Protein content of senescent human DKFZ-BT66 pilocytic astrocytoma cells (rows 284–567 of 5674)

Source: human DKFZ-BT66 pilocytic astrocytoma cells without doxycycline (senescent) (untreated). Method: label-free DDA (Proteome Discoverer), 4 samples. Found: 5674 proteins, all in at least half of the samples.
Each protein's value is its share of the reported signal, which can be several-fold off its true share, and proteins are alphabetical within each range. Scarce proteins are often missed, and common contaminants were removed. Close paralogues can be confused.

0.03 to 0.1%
ACAA2 3-ketoacyl-CoA thiolase, mitochondrial
ACIN1 Apoptotic chromatin condensation inducer in the nucleus
ACOT7 Cytosolic acyl coenzyme A thioester hydrolase
ACSL1 Long-chain-fatty-acid--CoA ligase 1
ACTR3 Actin-related protein 3
ADD1 Alpha-adducin
ADH5 Alcohol dehydrogenase class-3
AGRN Agrin
AHCY Adenosylhomocysteinase
AK2 Adenylate kinase 2, mitochondrial
AKAP12 A-kinase anchor protein 12
ALDH18A1 Delta-1-pyrroline-5-carboxylate synthase
ALDH7A1 Alpha-aminoadipic semialdehyde dehydrogenase
ANP32A Acidic leucine-rich nuclear phosphoprotein 32 family member A
ANXA11 Annexin A11
ANXA7 Annexin A7
AP2B1 AP-2 complex subunit beta
APEX1 DNA repair nuclease/redox regulator APEX1
APMAP Adipocyte plasma membrane-associated protein
APOE Apolipoprotein E
ARF4 ADP-ribosylation factor 4
ARID1A AT-rich interactive domain-containing protein 1A
ASPH Aspartyl/asparaginyl beta-hydroxylase
ATIC Bifunctional purine biosynthesis protein ATIC
ATP2B1 Plasma membrane calcium-transporting ATPase 1
ATP5F1C ATP synthase F(1) complex subunit gamma, mitochondrial
ATP5PO ATP synthase peripheral stalk subunit OSCP, mitochondrial
ATP6V1B2 V-type proton ATPase subunit B, brain isoform
BCAP31 B-cell receptor-associated protein 31
BSG Basigin
C1QBP Complement component 1 Q subcomponent-binding protein, mitochondrial
C3 Complement C3
CALM3 Calmodulin-3
CAP1 Adenylyl cyclase-associated protein 1
CAPN2 Calpain-2 catalytic subunit
CAPZB F-actin-capping protein subunit beta
CAT Catalase
CAV1 Caveolin-1
CAVIN1 Caveolae-associated protein 1
CBR1 Carbonyl reductase [NADPH] 1
CHI3L1 Chitinase-3-like protein 1
COL6A1 Collagen alpha-1(VI) chain
COL6A2 Collagen alpha-2(VI) chain
COPB1 Coatomer subunit beta
COPB2 Coatomer subunit beta'
COPG1 Coatomer subunit gamma-1
CORO1C Coronin-1C
CORO7 Coronin-7
COX4I1 Cytochrome c oxidase subunit 4 isoform 1, mitochondrial
COX5A Cytochrome c oxidase subunit 5A, mitochondrial
CSE1L Exportin-2
CYB5R3 NADH-cytochrome b5 reductase 3
CYC1 Cytochrome c1, heme protein, mitochondrial
DARS1 Aspartate--tRNA ligase, cytoplasmic
DBN1 Drebrin
DDB1 DNA damage-binding protein 1
DDOST Dolichyl-diphosphooligosaccharide--protein glycosyltransferase 48 kDa subunit
DDX1 ATP-dependent RNA helicase DDX1
DDX3X ATP-dependent RNA helicase DDX3X
DDX5 Probable ATP-dependent RNA helicase DDX5
DECR1 2,4-dienoyl-CoA reductase [(3E)-enoyl-CoA-producing], mitochondrial
DIABLO Diablo IAP-binding mitochondrial protein
DLAT Dihydrolipoyllysine-residue acetyltransferase component of pyruvate dehydrogenase complex, mitochondrial
DLD Dihydrolipoyl dehydrogenase, mitochondrial
DNAJB11 DnaJ homolog subfamily B member 11
DSTN Destrin
ECHS1 Enoyl-CoA hydratase, mitochondrial
EDC4 Enhancer of mRNA-decapping protein 4
EEF1B2 Elongation factor 1-beta
EFTUD2 116 kDa U5 small nuclear ribonucleoprotein component
EHD1 EH domain-containing protein 1
EIF2S3 Eukaryotic translation initiation factor 2 subunit 3
EIF3B Eukaryotic translation initiation factor 3 subunit B
EIF3D Eukaryotic translation initiation factor 3 subunit D
EIF5A Eukaryotic translation initiation factor 5A-1
ERAP1 Endoplasmic reticulum aminopeptidase 1
ERP29 Endoplasmic reticulum resident protein 29
ERP44 Endoplasmic reticulum resident protein 44
ESYT1 Extended synaptotagmin-1
ETFA Electron transfer flavoprotein subunit alpha, mitochondrial
ETFB Electron transfer flavoprotein subunit beta
FAM83D Protein FAM83D
FASN Fatty acid synthase
FDXR NADPH:adrenodoxin oxidoreductase, mitochondrial
FH Fumarate hydratase, mitochondrial
FKBP10 Peptidyl-prolyl cis-trans isomerase FKBP10
FLOT1 Flotillin-1
FLOT2 Flotillin-2
FSCN1 Fascin
FUS RNA-binding protein FUS
G3BP1 Ras GTPase-activating protein-binding protein 1
G6PD Glucose-6-phosphate 1-dehydrogenase
GAA Lysosomal alpha-glucosidase
GBP1 Guanylate-binding protein 1
GCN1 Stalled ribosome sensor GCN1
GMPS GMP synthase [glutamine-hydrolyzing]
GNB1 Guanine nucleotide-binding protein G(I)/G(S)/G(T) subunit beta-1
GPI Glucose-6-phosphate isomerase
GPX1 Glutathione peroxidase 1
GTF2I General transcription factor II-I
H1-5 Histone H1.5
HLA-C HLA class I histocompatibility antigen, C alpha chain
HMGA1 High mobility group protein HMG-I/HMG-Y
HNRNPF Heterogeneous nuclear ribonucleoprotein F
HNRNPH1 Heterogeneous nuclear ribonucleoprotein H
HNRNPH3 Heterogeneous nuclear ribonucleoprotein H3
HNRNPR Heterogeneous nuclear ribonucleoprotein R
HP1BP3 Heterochromatin protein 1-binding protein 3
HSDL2 Hydroxysteroid dehydrogenase-like protein 2
IARS1 Isoleucine--tRNA ligase, cytoplasmic
ICAM1 Intercellular adhesion molecule 1
IDH3A Isocitrate dehydrogenase [NAD] subunit alpha, mitochondrial
IGF2BP2 Insulin-like growth factor 2 mRNA-binding protein 2
IMPDH2 Inosine-5'-monophosphate dehydrogenase 2
ITGAV Integrin alpha-V
KARS1 Lysine--tRNA ligase
KIF5B Kinesin-1 heavy chain
KPNB1 Importin subunit beta-1
KTN1 Kinectin
LAMB1 Laminin subunit beta-1
LAMC1 Laminin subunit gamma-1
LARS1 Leucine--tRNA ligase, cytoplasmic
LGALS3BP Galectin-3-binding protein
LIMA1 LIM domain and actin-binding protein 1
LONP1 Lon protease homolog, mitochondrial
LUC7L2 Putative RNA-binding protein Luc7-like 2
MANF Mesencephalic astrocyte-derived neurotrophic factor
MARS1 Methionine--tRNA ligase, cytoplasmic
MCM2 DNA replication licensing factor MCM2
MDH1 Malate dehydrogenase, cytoplasmic
MIF Macrophage migration inhibitory factor
MOGS Mannosyl-oligosaccharide glucosidase
MTHFD1 C-1-tetrahydrofolate synthase, cytoplasmic
MYO1B Unconventional myosin-Ib
MYO1C Unconventional myosin-Ic
MYO9B Unconventional myosin-IXb
MYOF Myoferlin
NANS N-acetylneuraminate-9-phosphate synthase
NAP1L4 Nucleosome assembly protein 1-like 4
NARS1 Asparagine--tRNA ligase, cytoplasmic
NASP Nuclear autoantigenic sperm protein
NDUFS1 NADH-ubiquinone oxidoreductase 75 kDa subunit, mitochondrial
NES Nestin
NIBAN2 Protein Niban 2
NNMT Nicotinamide N-methyltransferase
NNT NAD(P) transhydrogenase, mitochondrial
NOMO2 BOS complex subunit NOMO2
OCIAD1 OCIA domain-containing protein 1
P3H1 Prolyl 3-hydroxylase 1
P4HA1 Prolyl 4-hydroxylase subunit alpha-1
P4HA2 Prolyl 4-hydroxylase subunit alpha-2
PALLD Palladin
PALS2 Protein PALS2
PARP1 Poly [ADP-ribose] polymerase 1
PCBP2 Poly(rC)-binding protein 2
PCNA Proliferating cell nuclear antigen
PDHB Pyruvate dehydrogenase E1 component subunit beta, mitochondrial
PEBP1 Phosphatidylethanolamine-binding protein 1
PGD 6-phosphogluconate dehydrogenase, decarboxylating
PLEKHG5 Pleckstrin homology domain-containing family G member 5
PLIN3 Perilipin-3
PLOD3 Multifunctional procollagen lysine hydroxylase and glycosyltransferase LH3
PLXNB2 Plexin-B2
PPIF Peptidyl-prolyl cis-trans isomerase F, mitochondrial
PPP1CA Serine/threonine-protein phosphatase PP1-alpha catalytic subunit
PPP2R1A Serine/threonine-protein phosphatase 2A 65 kDa regulatory subunit A alpha isoform
PRDX2 Peroxiredoxin-2
PRDX5 Peroxiredoxin-5, mitochondrial
PRMT1 Protein arginine N-methyltransferase 1
PRPF19 Pre-mRNA-processing factor 19
PRPF8 Pre-mRNA-processing-splicing factor 8
PRPS2 Ribose-phosphate pyrophosphokinase 2
PSMA4 Proteasome subunit alpha type-4
PSMA7 Proteasome subunit alpha type-7
PSMC2 26S proteasome regulatory subunit 7
PSMC5 26S proteasome regulatory subunit 8
PSME2 Proteasome activator complex subunit 2
PTMA Prothymosin alpha
PYGB Glycogen phosphorylase, brain form
QARS1 Glutamine--tRNA ligase
RAB11B Ras-related protein Rab-11B
RAB6A Ras-related protein Rab-6A
RAB7A Ras-related protein Rab-7a
RAD23B UV excision repair protein RAD23 homolog B
RANBP2 E3 SUMO-protein ligase RanBP2
RANGAP1 Ran GTPase-activating protein 1
RARS1 Arginine--tRNA ligase, cytoplasmic
RBM39 RNA-binding protein 39
RBMX RNA-binding motif protein, X chromosome
RECQL ATP-dependent DNA helicase Q1
RHOA Transforming protein RhoA
RPL10 Large ribosomal subunit protein uL16
RPL10A Large ribosomal subunit protein uL1
RPL11 Large ribosomal subunit protein uL5
RPL12 Large ribosomal subunit protein uL11
RPL13 Large ribosomal subunit protein eL13
RPL13A Large ribosomal subunit protein uL13
RPL17 Large ribosomal subunit protein uL22
RPL18 Large ribosomal subunit protein eL18
RPL23 Large ribosomal subunit protein uL14
RPL23A Large ribosomal subunit protein uL23
RPL3 Large ribosomal subunit protein uL3
RPL5 Large ribosomal subunit protein uL18
RPL6 Large ribosomal subunit protein eL6
RPL7 Large ribosomal subunit protein uL30
RPL7A Large ribosomal subunit protein eL8
RPLP1 Large ribosomal subunit protein P1
RPS11 Small ribosomal subunit protein uS17
RPS14 Small ribosomal subunit protein uS11
RPS15A Small ribosomal subunit protein uS8
RPS16 Small ribosomal subunit protein uS9
RPS18 Small ribosomal subunit protein uS13
RPS19 Small ribosomal subunit protein eS19
RPS2 Small ribosomal subunit protein uS5
RPS20 Small ribosomal subunit protein uS10
RPS21 Small ribosomal subunit protein eS21
RPS25 Small ribosomal subunit protein eS25
RPS27 Small ribosomal subunit protein eS27
RPS4X Small ribosomal subunit protein eS4, X isoform
RPS5 Small ribosomal subunit protein uS7
RPS7 Small ribosomal subunit protein eS7
RPS8 Small ribosomal subunit protein eS8
RTCB RNA-splicing ligase RtcB homolog
RTN4 Reticulon-4
RUVBL1 RuvB-like 1
RUVBL2 RuvB-like 2
S100A10 Protein S100-A10
SEC22B Vesicle-trafficking protein SEC22b
SEC31A Protein transport protein Sec31A
SEPTIN11 Septin-11
SEPTIN2 Septin-2
SET Protein SET
SF3B1 Splicing factor 3B subunit 1
SF3B2 Splicing factor 3B subunit 2
SF3B3 Splicing factor 3B subunit 3
SFXN3 Sideroflexin-3
SLC25A11 Mitochondrial 2-oxoglutarate/malate carrier protein
SLC25A6 ADP/ATP translocase 3
SMARCA5 SWI/SNF-related matrix-associated actin-dependent regulator of chromatin subfamily A member 5
SNRNP200 U5 small nuclear ribonucleoprotein 200 kDa helicase
SNRPA1 U2 small nuclear ribonucleoprotein A'
SNRPD2 Small nuclear ribonucleoprotein Sm D2
SQOR Sulfide:quinone oxidoreductase, mitochondrial
SRSF1 Serine/arginine-rich splicing factor 1
SRSF2 Serine/arginine-rich splicing factor 2
SRSF7 Serine/arginine-rich splicing factor 7
SSB Lupus La protein
SSR1 Translocon-associated protein subunit alpha
SUPT16H FACT complex subunit SPT16
SVIL Supervillin
SYNM Synemin
TFRC Transferrin receptor protein 1
THBS1 Thrombospondin-1
TMED10 Transmembrane emp24 domain-containing protein 10
TMPO Lamina-associated polypeptide 2, isoform alpha
TP53BP1 TP53-binding protein 1
TPM3 Tropomyosin alpha-3 chain
TPP1 Tripeptidyl-peptidase 1
TPR Nucleoprotein TPR
TUBA4A Tubulin alpha-4A chain
TUBB2A Tubulin beta-2A chain
TUBB6 Tubulin beta-6 chain
TXN Thioredoxin
UBE4A Ubiquitin conjugation factor E4 A
UQCRFS1 Cytochrome b-c1 complex subunit Rieske, mitochondrial
VAPA Vesicle-associated membrane protein-associated protein A
VARS1 Valine--tRNA ligase
VDAC3 Non-selective voltage-gated ion channel VDAC3
XPO1 Exportin-1
YBX1 Y-box-binding protein 1
YBX3 Y-box-binding protein 3
YES1 Tyrosine-protein kinase Yes
YWHAB 14-3-3 protein beta/alpha

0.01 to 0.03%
AARS1 Alanine--tRNA ligase, cytoplasmic
CALD1 Caldesmon
COX6C Cytochrome c oxidase subunit 6C
EWSR1 RNA-binding protein EWS
PGM1 Phosphoglucomutase-1
PGRMC1 Membrane-associated progesterone receptor component 1
PPA2 Inorganic pyrophosphatase 2, mitochondrial
RBM14 RNA-binding protein 14
RPS9 Small ribosomal subunit protein uS4
STRAP Serine-threonine kinase receptor-associated protein
TARS1 Threonine--tRNA ligase 1, cytoplasmic